## A0ABI7Y1J8, Ig-like domain-containing protein, Felis catus

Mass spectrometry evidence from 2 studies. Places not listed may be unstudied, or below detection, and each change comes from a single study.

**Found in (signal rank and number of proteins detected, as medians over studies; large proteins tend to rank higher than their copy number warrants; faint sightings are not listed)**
• blood serum | rank 23 of 140 (1 study)
• renal medulla | rank 510 of 2400 (1 study)
• renal cortex | rank 650 of 2600 (1 study)